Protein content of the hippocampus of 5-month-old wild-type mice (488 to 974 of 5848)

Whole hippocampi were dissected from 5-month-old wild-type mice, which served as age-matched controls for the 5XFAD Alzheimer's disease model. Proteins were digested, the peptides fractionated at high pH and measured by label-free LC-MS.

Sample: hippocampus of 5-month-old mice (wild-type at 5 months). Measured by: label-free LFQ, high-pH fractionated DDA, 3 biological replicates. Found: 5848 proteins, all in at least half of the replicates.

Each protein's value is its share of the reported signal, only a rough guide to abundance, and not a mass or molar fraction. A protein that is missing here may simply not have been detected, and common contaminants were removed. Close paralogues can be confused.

Ras-related protein Rab-5C (Rab5c): 0.028%; Proteasome subunit alpha type-7 (Psma7): 0.028%; Septin-6 (Septin6): 0.028%; Cell adhesion molecule 2 (Cadm2): 0.028%; Arf-GAP with GTPase, ANK repeat and PH domain-containing protein 2 (Agap2): 0.028%; CB1 cannabinoid receptor-interacting protein 1 (Cnrip1): 0.028%; Peptidyl-prolyl cis-trans isomerase FKBP1A (Fkbp1a): 0.028%; NADH dehydrogenase [ubiquinone] 1 alpha subcomplex subunit 8 (Ndufa8): 0.028%; Microtubule-associated protein RP/EB family member 3 (Mapre3): 0.028%; Poly(rC)-binding protein 2 (Pcbp2): 0.028%; cAMP-dependent protein kinase catalytic subunit beta (Prkacb): 0.027%; Alanine--tRNA ligase, cytoplasmic (Aars1): 0.027%; Talin-2 (Tln2): 0.027%; Transgelin-3 (Tagln3): 0.027%; Voltage-dependent calcium channel subunit alpha-2/delta-1 (Cacna2d1): 0.027%; Phosphoserine aminotransferase (Psat1): 0.027%; Parkinson disease protein 7 homolog (Park7): 0.027%; Neurabin-2 (Ppp1r9b): 0.027%; Atlastin-1 (Atl1): 0.027%; Guanine nucleotide-binding protein G(i) subunit alpha-1 (Gnai1): 0.027%; Protein disulfide-isomerase (P4hb): 0.027%; AP-2 complex subunit sigma (Ap2s1): 0.027%; Dematin (Dmtn): 0.026%; Src substrate cortactin (Cttn): 0.026%; CD81 antigen (Cd81): 0.026%; LanC-like protein 2 (Lancl2): 0.026%.
Spectrin beta chain, erythrocytic (Sptb): 0.026%; Protein kinase C epsilon type (Prkce): 0.026%; Caskin-1 (Caskin1): 0.025%; Sodium/calcium exchanger 1 (Slc8a1): 0.025%; Transcriptional regulator protein Pur-beta (Purb): 0.025%; Profilin-2 (Pfn2): 0.025%; Microtubule-associated protein RP/EB family member 2 (Mapre2): 0.025%; Phosphatidylinositol 4-kinase alpha (Pi4ka): 0.025%; Chronophin (Pdxp): 0.025%; Aldo-keto reductase family 1 member B1 (Akr1b1): 0.025%; Endophilin-B2 (Sh3glb2): 0.025%; Moesin (Msn): 0.025%; Aldo-keto reductase family 1 member A1 (Akr1a1): 0.025%; Adenylate kinase isoenzyme 1 (Ak1): 0.025%; D-beta-hydroxybutyrate dehydrogenase, mitochondrial (Bdh1): 0.025%; Small ribosomal subunit protein eS8 (Rps8): 0.025%; Netrin receptor DCC (Dcc): 0.025%; Alpha-centractin (Actr1a): 0.025%; Protein phosphatase 1 regulatory subunit 7 (Ppp1r7): 0.025%; SH3-containing GRB2-like protein 3-interacting protein 1 (Sgip1): 0.025%; Cell adhesion molecule 3 (Cadm3): 0.025%; Tropomodulin-2 (Tmod2): 0.025%; Polyadenylate-binding protein 1 (Pabpc1): 0.025%; Small ribosomal subunit protein eS1 (Rps3a): 0.024%; Protein NipSnap homolog 1 (Nipsnap1): 0.024%; Large ribosomal subunit protein uL4 (Rpl4): 0.024%.
Electron transfer flavoprotein subunit alpha, mitochondrial (Etfa): 0.024%; Neurocalcin-delta (Ncald): 0.024%; 26S proteasome non-ATPase regulatory subunit 2 (Psmd2): 0.024%; Hsc70-interacting protein (St13): 0.024%; Gamma-adducin (Add3): 0.024%; Isocitrate dehydrogenase [NADP] cytoplasmic (Idh1): 0.024%; IQ motif and SEC7 domain-containing protein 1 (Iqsec1): 0.024%; EF-hand domain-containing protein D2 (Efhd2): 0.024%; Prosaposin (Psap): 0.024%; Destrin (Dstn): 0.024%; Methylmalonate-semialdehyde/malonate-semialdehyde dehydrogenase [acylating], mitochondrial (Aldh6a1): 0.024%; ARF GTPase-activating protein GIT1 (Git1): 0.024%; ATP-dependent RNA helicase A (Dhx9): 0.024%; Bifunctional glutamate/proline--tRNA ligase (Eprs1): 0.024%; Platelet-activating factor acetylhydrolase IB subunit beta (Pafah1b1): 0.023%; Liprin-alpha-3 (Ppfia3): 0.023%; Leucine-rich PPR motif-containing protein, mitochondrial (Lrpprc): 0.023%; Dual specificity calcium/calmodulin-dependent 3',5'-cyclic nucleotide phosphodiesterase 1B (Pde1b): 0.023%; Hypoxia up-regulated protein 1 (Hyou1): 0.023%; Acyl-CoA-binding protein (Dbi): 0.023%; Proline-rich transmembrane protein 2 (Prrt2): 0.023%; Guanine nucleotide-binding protein subunit alpha-11 (Gna11): 0.023%; Lactoylglutathione lyase (Glo1): 0.023%; Small ribosomal subunit protein RACK1 (Rack1): 0.023%; NADH dehydrogenase [ubiquinone] flavoprotein 2, mitochondrial (Ndufv2): 0.023%; 14-3-3 protein sigma (Sfn): 0.023%, found in 2 of 3.
Ubiquitin carboxyl-terminal hydrolase 9X (Usp9x): 0.023%; Glycogen synthase kinase-3 beta (Gsk3b): 0.023%; Serine racemase (Srr): 0.023%; Isoaspartyl peptidase/L-asparaginase (Asrgl1): 0.023%; Cytoplasmic dynein 1 light intermediate chain 1 (Dync1li1): 0.023%; Non-POU domain-containing octamer-binding protein (Nono): 0.023%; Small ribosomal subunit protein uS13 (Rps18): 0.023%; Serine--tRNA ligase, cytoplasmic (Sars1): 0.023%; Nucleophosmin (Npm1): 0.023%; Kinesin-like protein KIF21A (Kif21a): 0.023%; Disks large homolog 3 (Dlg3): 0.022%; Rho-associated protein kinase (Rock2): 0.022%; Dynamin-2 (Dnm2): 0.022%; Large ribosomal subunit protein eL6 (Rpl6): 0.022%; Neutral alpha-glucosidase AB (Ganab): 0.022%; Sideroflexin-5 (Sfxn5): 0.022%; Synaptopodin (Synpo): 0.022%; Pyruvate dehydrogenase protein X component, mitochondrial (Pdhx): 0.022%; Unconventional myosin-XVIIIa (Myo18a): 0.022%; Secernin-1 (Scrn1): 0.022%; Solute carrier family 2, facilitated glucose transporter member 3 (Slc2a3): 0.022%; Protocadherin 1 (Pcdh1): 0.022%; Guanine nucleotide-binding protein G(z) subunit alpha (Gnaz): 0.022%; Aspartate--tRNA ligase, cytoplasmic (Dars1): 0.022%; Glyoxalase domain-containing protein 4 (Glod4): 0.022%; Nucleolin (Ncl): 0.022%.
5'-nucleotidase domain-containing protein 3 (Nt5dc3): 0.022%; Cytosolic non-specific dipeptidase (Cndp2): 0.022%; Annexin A7 (Anxa7): 0.022%; Sorting and assembly machinery component 50 homolog (Samm50): 0.022%; Adenosylhomocysteinase (Ahcy): 0.021%; Septin-9 (Septin9): 0.021%; Neural cell adhesion molecule L1 (L1cam): 0.021%; ERC protein 2 (Erc2): 0.021%; Gephyrin (Gphn): 0.021%; Small ribosomal subunit protein uS4 (Rps9): 0.021%; Eukaryotic initiation factor 4A-II (Eif4a2): 0.021%; Inositol-trisphosphate 3-kinase A (Itpka): 0.021%; High mobility group protein B1 (Hmgb1): 0.021%; Coactosin-like protein (Cotl1): 0.021%; Heterogeneous nuclear ribonucleoprotein M (Hnrnpm): 0.021%; Sodium- and chloride-dependent GABA transporter 3 (Slc6a11): 0.021%; Microtubule-associated protein 1 light chain 3 beta (Map1lc3b): 0.021%; Basigin (Bsg): 0.021%; Guanine nucleotide-binding protein G(I)/G(S)/G(O) subunit gamma-7 (Gng7): 0.021%; Large ribosomal subunit protein eL13 (Rpl13): 0.021%; Small ribosomal subunit protein eS4 (Rps4x): 0.021%; Cytosol aminopeptidase (Lap3): 0.021%; cAMP-dependent protein kinase type II-alpha regulatory subunit (Prkar2a): 0.021%; NADH dehydrogenase [ubiquinone] 1 beta subcomplex subunit 11, mitochondrial (Ndufb11): 0.021%; Long-chain-fatty-acid--CoA ligase ACSBG1 (Acsbg1): 0.021%; SH3 and multiple ankyrin repeat domains protein 3 (Shank3): 0.021%.
Large ribosomal subunit protein uL3 (Rpl3): 0.021%; Coronin-1C (Coro1c): 0.02%; Na(+)/H(+) exchange regulatory cofactor NHE-RF1 (Nherf1): 0.02%; Heterogeneous nuclear ribonucleoprotein D0 (Hnrnpd): 0.02%; BTB/POZ domain-containing protein KCTD12 (Kctd12): 0.02%; Large ribosomal subunit protein uL24 (Rpl26): 0.02%; Methyl-CpG-binding protein 2 (Mecp2): 0.02%; Protein NipSnap homolog 2 (Nipsnap2): 0.02%; Obg-like ATPase 1 (Ola1): 0.02%; 3-ketoacyl-CoA thiolase, mitochondrial (Acaa2): 0.02%; NADH dehydrogenase [ubiquinone] 1 subunit C2 (Ndufc2): 0.02%; Adhesion G protein-coupled receptor L1 (Adgrl1): 0.02%; Large ribosomal subunit protein eL8 (Rpl7a): 0.02%; Protein RUFY3 (Rufy3): 0.02%; NADH dehydrogenase [ubiquinone] 1 beta subcomplex subunit 9 (Ndufb9): 0.02%; Inositol 1,4,5-trisphosphate-gated calcium channel ITPR1 (Itpr1): 0.02%; UDP-N-acetylglucosamine--peptide N-acetylglucosaminyltransferase 110 kDa subunit (Ogt): 0.02%; Histone H1.3 (H1-3): 0.02%; Large ribosomal subunit protein P2 (Rplp2): 0.02%; Mitochondrial inner membrane m-AAA protease component AFG3L2 (Afg3l2): 0.02%; DNA damage-binding protein 1 (Ddb1): 0.019%; ATP synthase peripheral stalk subunit F6, mitochondrial (Atp5pf): 0.019%; Abl interactor 1 (Abi1): 0.019%; Serine/threonine-protein kinase PAK 1 (Pak1): 0.019%; Poly(rC)-binding protein 1 (Pcbp1): 0.019%; Kinesin-1 heavy chain (Kif5b): 0.019%.
Receptor-type tyrosine-protein phosphatase delta (Ptprd): 0.019%; CLIP-associating protein 2 (Clasp2): 0.019%; Heterogeneous nuclear ribonucleoproteins C1/C2 (Hnrnpc): 0.019%; RasGAP-activating-like protein 1 (Rasal1): 0.019%; Serine/threonine-protein phosphatase 2A activator (Ptpa): 0.019%; Neurotrimin (Ntm): 0.019%; Alpha-globin (Hbat1): 0.019%; Kinesin-like protein KIF2A (Kif2a): 0.019%; NADH dehydrogenase [ubiquinone] 1 beta subcomplex subunit 5, mitochondrial (Ndufb5): 0.019%; Ras-related protein Rab-1B (Rab1b): 0.019%; Heterogeneous nuclear ribonucleoprotein H (Hnrnph1): 0.019%; Plasma membrane calcium-transporting ATPase 4 (Atp2b4): 0.019%; Tripeptidyl-peptidase 2 (Tpp2): 0.019%; Glycerol-3-phosphate dehydrogenase [NAD(+)], cytoplasmic (Gpd1): 0.019%; Glutathione S-transferase LANCL1 (Lancl1): 0.019%; Methylglutaconyl-CoA hydratase, mitochondrial (Auh): 0.019%; RNA binding motif protein, X-linked-like-1 (Rbmxl1): 0.019%; Proteasome subunit alpha type-6 (Psma6): 0.019%; Cytochrome b5 type B (Cyb5b): 0.018%; Glycerol-3-phosphate dehydrogenase 1-like protein (Gpd1l): 0.018%; Cytochrome b-c1 complex subunit 9 (Uqcr10): 0.018%; Prolow-density lipoprotein receptor-related protein 1 (Lrp1): 0.018%; Dystonin (Dst): 0.018%; Enoyl-CoA hydratase, mitochondrial (Echs1): 0.018%; OX-2 membrane glycoprotein (Cd200): 0.018%; Phytanoyl-CoA hydroxylase-interacting protein-like (Phyhipl): 0.018%.
Guanine nucleotide-binding protein G(s) subunit alpha isoforms short (Gnas): 0.018%; Vesicular inhibitory amino acid transporter (Slc32a1): 0.018%; Inositol monophosphatase 1 (Impa1): 0.018%; NADH dehydrogenase [ubiquinone] iron-sulfur protein 8, mitochondrial (Ndufs8): 0.018%; Mitochondrial fission 1 protein (Fis1): 0.018%; SH3 and multiple ankyrin repeat domains protein 1 (Shank1): 0.018%; ADP-ribosylation factor-like protein 8A (Arl8a): 0.018%; Coronin-2B (Coro2b): 0.018%; Asparagine--tRNA ligase, cytoplasmic (Nars1): 0.018%; Sodium channel protein type 2 subunit alpha (Scn2a): 0.018%; GTPase HRas (Hras): 0.018%; Rap guanine nucleotide exchange factor 2 (Rapgef2): 0.018%; Cytochrome c oxidase subunit 1 (Mtco1): 0.018%; NCK-interacting protein with SH3 domain (Nckipsd): 0.018%; NADP-dependent malic enzyme, mitochondrial (Me3): 0.018%; Eukaryotic initiation factor 4A-III (Eif4a3): 0.018%; Breast carcinoma-amplified sequence 1 homolog (Bcas1): 0.018%; GTP-binding protein Di-Ras2 (Diras2): 0.018%; 26S proteasome non-ATPase regulatory subunit 3 (Psmd3): 0.018%; Eukaryotic translation initiation factor 4 gamma 1 (Eif4g1): 0.017%; Hepatic and glial cell adhesion molecule (Hepacam): 0.017%; Adaptin ear-binding coat-associated protein 1 (Necap1): 0.017%; Glycogen phosphorylase, muscle form (Pygm): 0.017%; Active breakpoint cluster region-related protein (Abr): 0.017%; NADH-cytochrome b5 reductase 3 (Cyb5r3): 0.017%; Long-chain specific acyl-CoA dehydrogenase, mitochondrial (Acadl): 0.017%.
Cytoskeleton-associated protein 5 (Ckap5): 0.017%; Proteasome subunit beta type-5 (Psmb5): 0.017%; Proteasome subunit alpha type-5 (Psma5): 0.017%; 3-hydroxyacyl-CoA dehydrogenase type-2 (Hsd17b10): 0.017%; DCC-interacting protein 13-alpha (Appl1): 0.017%; Astrocytic phosphoprotein PEA-15 (Pea15): 0.017%; Trifunctional enzyme subunit beta, mitochondrial (Hadhb): 0.017%; Proteasome subunit alpha type-1 (Psma1): 0.017%; Spliceosome RNA helicase Ddx39b (Ddx39b): 0.017%; Dolichyl-diphosphooligosaccharide--protein glycosyltransferase subunit 1 (Rpn1): 0.017%; Myosin, light chain 12A, regulatory, non-sarcomeric (Myl12a): 0.017%; Epsin-1 (Epn1): 0.017%; S-phase kinase-associated protein 1 (Skp1): 0.017%; Centromere protein V (Cenpv): 0.017%; Flotillin-1 (Flot1): 0.017%; IQ motif and SEC7 domain-containing protein 2 (Iqsec2): 0.017%; Calcium/calmodulin-dependent protein kinase type 1D (Camk1d): 0.017%; Peptidyl-prolyl cis-trans isomerase D (Ppid): 0.017%; Syntaxin-binding protein 5 (Stxbp5): 0.017%; Kinesin heavy chain isoform 5C (Kif5c): 0.017%; Valine--tRNA ligase (Vars1): 0.017%; Calbindin (Calb1): 0.017%; Plexin-A4 (Plxna4): 0.017%; Glutamate receptor ionotropic, NMDA 1 (Grin1): 0.017%; Glia maturation factor beta (Gmfb): 0.017%; Synaptosomal-associated protein 47 (Snap47): 0.017%.
Electron transfer flavoprotein subunit beta (Etfb): 0.017%; 3'(2'),5'-bisphosphate nucleotidase 1 (Bpnt1): 0.017%; Septin-2 (Septin2): 0.017%; NADH dehydrogenase [ubiquinone] 1 beta subcomplex subunit 8, mitochondrial (Ndufb8): 0.016%; Membrane-associated progesterone receptor component 1 (Pgrmc1): 0.016%; F-box/LRR-repeat protein 16 (Fbxl16): 0.016%; Propionyl-CoA carboxylase alpha chain, mitochondrial (Pcca): 0.016%; Glutamate decarboxylase 2 (Gad2): 0.016%; Oligodendrocyte-myelin glycoprotein (Omg): 0.016%; Dynamin-3 (Dnm3): 0.016%; MAGUK p55 subfamily member 2 (Mpp2): 0.016%; Secretory carrier-associated membrane protein 1 (Scamp1): 0.016%; NADH dehydrogenase [ubiquinone] 1 beta subcomplex subunit 7 (Ndufb7): 0.016%; DnaJ homolog subfamily A member 2 (Dnaja2): 0.016%; Cytochrome b-c1 complex subunit 8 (Uqcrq): 0.016%; Acylglycerol kinase, mitochondrial (Agk): 0.016%; Aquaporin-4 (Aqp4): 0.016%; Phosphatidylinositol 5-phosphate 4-kinase type-2 beta (Pip4k2b): 0.016%; Serine/threonine-protein phosphatase 2A 55 kDa regulatory subunit B alpha isoform (Ppp2r2a): 0.016%; Mitogen-activated protein kinase 3 (Mapk3): 0.016%; Vinculin (Vcl): 0.016%; Eukaryotic translation initiation factor 3 subunit A (Eif3a): 0.016%; Proteasome subunit alpha type-4 (Psma4): 0.016%; Apoptosis-inducing factor 1, mitochondrial (Aifm1): 0.016%; Regulating synaptic membrane exocytosis protein 1 (Rims1): 0.016%; Abscission/NoCut checkpoint regulator (Zfyve19): 0.016%.
Importin-5 (Ipo5): 0.016%; NADH dehydrogenase [ubiquinone] iron-sulfur protein 4, mitochondrial (Ndufs4): 0.016%; Lon protease homolog, mitochondrial (Lonp1): 0.016%; Isoleucine--tRNA ligase, mitochondrial (Iars2): 0.016%; NADH dehydrogenase [ubiquinone] 1 beta subcomplex subunit 4 (Ndufb4): 0.016%; Talin-1 (Tln1): 0.016%; Alpha-actinin-2 (Actn2): 0.016%; ATP-dependent RNA helicase DDX3X (Ddx3x/D1Pas1): 0.016%; Tetraspanin-2 (Tspan2): 0.016%; Activator of 90 kDa heat shock protein ATPase homolog 1 (Ahsa1): 0.016%; Ras-related protein Rap-2c (Rap2c/Rap2a): 0.016%; Microtubule cross-linking factor 3 (Mtcl3): 0.016%; Hydroxyacylglutathione hydrolase, mitochondrial (Hagh): 0.016%; Protein phosphatase 1E (Ppm1e): 0.015%; C-1-tetrahydrofolate synthase, cytoplasmic (Mthfd1): 0.015%; Large ribosomal subunit protein uL18 (Rpl5): 0.015%; 26S proteasome regulatory subunit 7 (Psmc2): 0.015%; Rho guanine nucleotide exchange factor 2 (Arhgef2): 0.015%; Glutamate receptor ionotropic, NMDA 2B (Grin2b): 0.015%; Small ribosomal subunit protein uS17 (Rps11): 0.015%; Sepiapterin reductase (Spr): 0.015%; Plasmolipin (Pllp): 0.015%; Core histone macro-H2A.1 (Macroh2a1): 0.015%; MAP kinase-activating death domain protein (Madd): 0.015%; Staphylococcal nuclease domain-containing protein 1 (Snd1): 0.015%; Serine/threonine-protein phosphatase PP1-beta catalytic subunit (Ppp1cb): 0.015%.
Leucine-rich repeat-containing protein 7 (Lrrc7): 0.015%; 26S proteasome non-ATPase regulatory subunit 1 (Psmd1): 0.015%; Leukotriene A-4 hydrolase (Lta4h): 0.015%; Heat shock-related 70 kDa protein 2 (Hspa2): 0.015%; Histone H1.0 (H1-0): 0.015%; UTP--glucose-1-phosphate uridylyltransferase (Ugp2): 0.015%; CD166 antigen (Alcam): 0.015%; Small ribosomal subunit protein uS5 (Rps2): 0.015%; Spectrin beta chain (Sptbn4): 0.015%; Proteasome subunit beta type-1 (Psmb1): 0.015%; Thioredoxin-dependent peroxide reductase, mitochondrial (Prdx3): 0.015%; Ubiquitin carboxyl-terminal hydrolase isozyme L3 (Uchl3): 0.015%; Complement component 1 Q subcomponent-binding protein, mitochondrial (C1qbp): 0.015%; Nucleosome assembly protein 1-like 1 (Nap1l1): 0.015%; Vesicle-associated membrane protein-associated protein B (Vapb): 0.015%; Guanine nucleotide-binding protein subunit beta-5 (Gnb5): 0.015%; Neutral cholesterol ester hydrolase 1 (Nceh1): 0.015%; Myelin expression factor 2 (Myef2): 0.015%; Amine oxidase [flavin-containing] B (Maob): 0.015%; ATP synthase F(1) complex subunit epsilon, mitochondrial (Atp5f1e): 0.015%; Voltage-dependent calcium channel gamma-8 subunit (Cacng8): 0.015%; Nesprin-1 (Syne1): 0.015%; Ganglioside-induced differentiation-associated protein 1 (Gdap1): 0.015%; Acyl carrier protein, mitochondrial (Ndufab1): 0.015%; Rho GTPase-activating protein 1 (Arhgap1): 0.015%; Glycerol kinase (Gk): 0.015%.
Protein MAL2 (Mal2): 0.015%; Glutamate decarboxylase 1 (Gad1): 0.015%; Tyrosine--tRNA ligase, cytoplasmic (Yars1): 0.015%; Ubiquilin-2 (Ubqln2): 0.015%; Guanine nucleotide-binding protein G(I)/G(S)/G(O) subunit gamma-12 (Gng12): 0.015%; Inorganic pyrophosphatase (Ppa1): 0.015%; Large ribosomal subunit protein eL18 (Rpl18): 0.015%; Sodium-dependent neutral amino acid transporter SLC6A17 (Slc6a17): 0.015%; Carboxypeptidase E (Cpe): 0.015%; Kelch repeat and BTB domain-containing protein 11 (Kbtbd11): 0.015%; Flotillin-2 (Flot2): 0.015%; Hypoxanthine-guanine phosphoribosyltransferase (Hprt1): 0.015%; Protein transport protein Sec31A (Sec31a): 0.015%; MICOS complex subunit Mic25 (Chchd6): 0.015%; Receptor-type tyrosine-protein phosphatase S (Ptprs): 0.015%; 26S proteasome regulatory subunit 8 (Psmc5): 0.015%; Triple functional domain protein (Trio): 0.015%; Huntingtin (Htt): 0.015%; Alpha-aminoadipic semialdehyde dehydrogenase (Aldh7a1): 0.014%; Bifunctional purine biosynthesis protein ATIC (Atic): 0.014%; COP9 signalosome complex subunit 4 (Cops4): 0.014%; calcium/calmodulin-dependent protein kinase (Camk2d): 0.014%; Malic enzyme (Me1): 0.014%; Phenylalanine--tRNA ligase beta subunit (Farsb): 0.014%; Versican core protein (Vcan): 0.014%; Phosphofurin acidic cluster sorting protein 1 (Pacs1): 0.014%.
Heterogeneous nuclear ribonucleoprotein U-like protein 2 (Hnrnpul2): 0.014%; CAP-Gly domain-containing linker protein 2 (Clip2): 0.014%; (E3-independent) E2 ubiquitin-conjugating enzyme UBE2O (Ube2o): 0.014%; Proteasome subunit beta type-4 (Psmb4): 0.014%; ATP synthase F(0) complex subunit 8 (Mtatp8): 0.014%; Propionyl-CoA carboxylase beta chain, mitochondrial (Pccb): 0.014%; Calcium uniporter protein, mitochondrial (Mcu): 0.014%; Glutathione S-transferase A4 (Gsta4): 0.014%; Connector enhancer of kinase suppressor of ras 2 (Cnksr2): 0.014%; Calcium-binding protein 39 (Cab39): 0.014%; Disintegrin and metalloproteinase domain-containing protein 22 (Adam22): 0.014%; LIM and SH3 domain protein 1 (Lasp1): 0.014%; Acetyl-CoA acetyltransferase, cytosolic (Acat2): 0.014%; Acidic leucine-rich nuclear phosphoprotein 32 family member A (Anp32a): 0.014%; Cytochrome c oxidase subunit 6A1, mitochondrial (Cox6a1): 0.014%; Myosin light polypeptide 6 (Myl6): 0.014%; SERPINE1 mRNA-binding protein 1 (Serbp1): 0.014%; Protein unc-13 homolog A (Unc13a): 0.014%; Regulator of G-protein signaling 7 (Rgs7): 0.014%; Calcium/calmodulin-dependent protein kinase type II subunit gamma (Camk2g): 0.014%; V-type proton ATPase subunit F (Atp6v1f): 0.014%; Cullin-3 (Cul3): 0.014%; NADH dehydrogenase [ubiquinone] iron-sulfur protein 7, mitochondrial (Ndufs7): 0.014%; Syntaphilin (Snph): 0.014%; Programmed cell death 6-interacting protein (Pdcd6ip): 0.014%; ADP-ribosylation factor 5 (Arf5): 0.014%.
Heterogeneous nuclear ribonucleoprotein Q (Syncrip): 0.014%; NADH dehydrogenase [ubiquinone] 1 alpha subcomplex subunit 2 (Ndufa2): 0.014%; Syntaxin-binding protein 5-like (Stxbp5l): 0.014%; 26S proteasome regulatory subunit 6B (Psmc4): 0.014%; Glyoxylate reductase/hydroxypyruvate reductase (Grhpr): 0.014%; Large ribosomal subunit protein uL23 (Rpl23a): 0.014%; Synaptotagmin-7 (Syt7): 0.014%; NADH dehydrogenase [ubiquinone] 1 alpha subcomplex subunit 5 (Ndufa5): 0.014%; Major prion protein (Prnp): 0.014%; Vesicular glutamate transporter 2 (Slc17a6): 0.014%; Neural cell adhesion molecule 2 (Ncam2): 0.014%; Ganglioside-induced differentiation-associated protein 1-like 1 (Gdap1l1): 0.014%; Catenin delta-2 (Ctnnd2): 0.014%; NADH dehydrogenase [ubiquinone] 1 alpha subcomplex subunit 7 (Ndufa7): 0.014%; Eukaryotic translation initiation factor 5A-1 (Eif5a): 0.014%; S-formylglutathione hydrolase (Esd): 0.014%; Complexin-1 (Cplx1): 0.014%; Gap junction alpha-1 protein (Gja1): 0.013%; Hsp90 co-chaperone Cdc37 (Cdc37): 0.013%; Actin-related protein 2/3 complex subunit 5 (Arpc5): 0.013%; General vesicular transport factor p115 (Uso1): 0.013%; Protein kinase C alpha type (Prkca): 0.013%; Protein PALS2 (Pals2): 0.013%; Alpha-1,3/1,6-mannosyltransferase ALG2 (Alg2): 0.013%; Serine/threonine-protein phosphatase 2A 56 kDa regulatory subunit (Ppp2r5d): 0.013%; Cell adhesion molecule 1 (Cadm1): 0.013%.
Intersectin-1 (Itsn1): 0.013%; CAP-GLY domain containing linker protein 1 (Clip1): 0.013%; Disks large homolog 1 (Dlg1): 0.013%; Guanine nucleotide-binding protein subunit alpha-13 (Gna13): 0.013%; Large ribosomal subunit protein uL16 (Rpl10/Rpl10l): 0.013%; Small ribosomal subunit protein uS9 (Rps16): 0.013%; Beta-centractin (Actr1b): 0.013%; ProSAAS (Pcsk1n): 0.013%; Protein tweety homolog 1 (Ttyh1): 0.013%; Alcohol dehydrogenase class-3 (Adh5): 0.013%; Peptidyl-prolyl cis-trans isomerase B (Ppib): 0.013%; Twinfilin-2 (Twf2): 0.013%; Rho-related GTP-binding protein RhoB (Rhob): 0.013%; 26S proteasome non-ATPase regulatory subunit 11 (Psmd11): 0.013%; Lamin-B2 (Lmnb2): 0.013%; Solute carrier family 12 member 2 (Slc12a2): 0.013%; 26S proteasome non-ATPase regulatory subunit 13 (Psmd13): 0.013%; UMP-CMP kinase (Cmpk1): 0.013%; 26S proteasome regulatory subunit 4 (Psmc1): 0.013%; Glycerol-3-phosphate phosphatase (Pgp): 0.013%; Peripheral plasma membrane protein CASK (Cask): 0.013%; Ras GTPase-activating protein-binding protein 2 (G3bp2): 0.013%; Importin-7 (Ipo7): 0.013%; Synaptoporin (Synpr): 0.013%; Serine/threonine-protein phosphatase 2A 56 kDa regulatory subunit epsilon isoform (Ppp2r5e): 0.013%; Tripartite motif-containing protein 2 (Trim2): 0.013%.
COP9 signalosome complex subunit 2 (Cops2): 0.013%; Phosphatidate cytidylyltransferase 2 (Cds2): 0.013%; Cathepsin D (Ctsd): 0.013%; Ras-related protein Ral-B (Ralb): 0.013%; Eukaryotic translation initiation factor 4H (Eif4h): 0.013%; Albumin (Alb): 0.013%; Actin-related protein 3B (Actr3b): 0.012%; Mitogen-activated protein kinase 10 (Mapk10): 0.012%; Crooked neck-like protein 1 (Crnkl1): 0.012%; Arf-GAP with GTPase, ANK repeat and PH domain-containing protein 1 (Agap1): 0.012%; Electron transfer flavoprotein-ubiquinone oxidoreductase, mitochondrial (Etfdh): 0.012%; Coatomer subunit alpha (Copa): 0.012%; Growth factor receptor-bound protein 2 (Grb2): 0.012%; Vacuolar protein sorting-associated protein 26B (Vps26b): 0.012%; Thimet oligopeptidase (Thop1): 0.012%; Small ribosomal subunit protein eS19 (Rps19): 0.012%; Protein rogdi homolog (Rogdi): 0.012%; Small ribosomal subunit protein eS7 (Rps7): 0.012%; Ribose-phosphate pyrophosphokinase 1 (Prps1): 0.012%; Serine hydrolase BPHL (Bphl): 0.012%; Coronin-1B (Coro1b): 0.012%; Metabotropic glutamate receptor 3 (Grm3): 0.012%; Tryptophan--tRNA ligase, cytoplasmic (Wars1): 0.012%; Dual specificity mitogen-activated protein kinase kinase 4 (Map2k4): 0.012%; Alpha-crystallin B chain (Cryab): 0.012%; Catenin alpha-1 (Ctnna1): 0.012%.
Cytoplasmic FMR1-interacting protein 1 (Cyfip1): 0.012%; AHNAK nucleoprotein (Ahnak): 0.012%; Large ribosomal subunit protein uL5 (Rpl11): 0.012%; Neurofibromin (Nf1): 0.012%; Neuronal calcium sensor 1 (Ncs1): 0.012%; Thiosulfate sulfurtransferase (Tst): 0.012%; MICOS complex subunit Mic26 (Apoo): 0.012%; Casein kinase II subunit beta (Csnk2b): 0.012%; Mitochondrial pyruvate carrier 2 (Mpc2): 0.012%; Fatty acid-binding protein 5 (Fabp5): 0.012%; Receptor expression-enhancing protein (Reep5): 0.012%; Small ribosomal subunit protein eS25 (Rps25): 0.012%; Ephrin type-A receptor 4 (Epha4): 0.012%; Secretory carrier-associated membrane protein 5 (Scamp5): 0.012%; Sideroflexin-1 (Sfxn1): 0.012%; Microtubule-associated protein RP/EB family member 1 (Mapre1): 0.012%; Traf2 and NCK-interacting protein kinase (Tnik): 0.012%; ATP synthase F(0) complex subunit k, mitochondrial (Atp5mk): 0.012%; Large ribosomal subunit protein eL14 (Rpl14): 0.012%; Proliferation-associated protein 2G4 (Pa2g4): 0.012%; Nucleoside diphosphate kinase A (Nme1): 0.012%; Large ribosomal subunit protein eL15 (Rpl15): 0.012%; V-type proton ATPase subunit G 1 (Atp6v1g1): 0.012%; Serine/threonine-protein phosphatase 5 (Ppp5c): 0.012%; Large ribosomal subunit protein uL1 (Rpl10a): 0.012%; Cell adhesion molecule 4 (Cadm4): 0.012%.
Plastin-3 (Pls3): 0.012%; Serine/threonine-protein kinase MARK2 (Mark2): 0.012%; MICOS complex subunit Mic19 (Chchd3): 0.012%; RNA-splicing ligase RtcB homolog (Rtcb): 0.012%; E3 ubiquitin-protein ligase HUWE1 (Huwe1): 0.012%; Serine-threonine kinase receptor-associated protein (Strap): 0.012%; Ras-related protein Rab-5A (Rab5a): 0.012%; Dolichyl-diphosphooligosaccharide--protein glycosyltransferase subunit 2 (Rpn2): 0.012%; Deubiquitinating protein VCPIP1 (Vcpip1): 0.012%; Pre-mRNA-processing-splicing factor 8 (Prpf8): 0.012%; TOM1-like protein 2 (Tom1l2): 0.012%; Ras-related protein Ral-A (Rala): 0.012%; Platelet-activating factor acetylhydrolase IB subunit alpha2 (Pafah1b2): 0.012%; Small ribosomal subunit protein uS7 (Rps5): 0.012%; NADH dehydrogenase [ubiquinone] iron-sulfur protein 5 (Ndufs5): 0.012%; TAR DNA-binding protein 43 (Tardbp): 0.012%; RNA-binding protein FUS (Fus): 0.012%; Cyclin-dependent kinase 5 (Cdk5): 0.012%; Monofunctional C1-tetrahydrofolate synthase, mitochondrial (Mthfd1l): 0.012%.